Rattus norvegicus Map3k7 (Mitogen-activated protein kinase kinase kinase 7) [P0C8E4]

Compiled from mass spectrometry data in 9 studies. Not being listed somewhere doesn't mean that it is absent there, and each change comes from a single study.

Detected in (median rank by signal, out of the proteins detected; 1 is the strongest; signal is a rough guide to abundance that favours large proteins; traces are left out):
- INS-1E cells: rank 4300 of 10000 (1 study)
- primitive heart tube: rank 4200 of 7100 (1 study)
- heart primordium: rank 4400 of 7200 (1 study)
- neurointermediate lobe of pituitary: rank 4500 of 7300 (2 studies, 4500 to 4600)
- heart: rank 4400 of 6700 (1 study)
- frontal cortex: rank 4700 of 6700 (1 study)
- hippocampus: rank 5200 of 8500 (2 studies, 4900 to 5600)

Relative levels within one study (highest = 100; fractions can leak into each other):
- fractions of INS-1E cells: cytoplasm 100, whole 36, nucleus 8, membranes 4

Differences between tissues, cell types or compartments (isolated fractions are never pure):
- cytoplasm vs total lysate — Rattus norvegicus INS-1E cells — 2.2× higher (n=3)
- membrane fraction vs total lysate — Rattus norvegicus INS-1E cells — 10× lower (n=3)
- nucleus vs total lysate — Rattus norvegicus INS-1E cells — 4.7× lower (n=3)

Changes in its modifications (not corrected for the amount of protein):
- S455 phosphorylation (P0C8E4): thapsigargin vs untreated — differentiated rat L6 myotubes — 1.9× lower (n=4)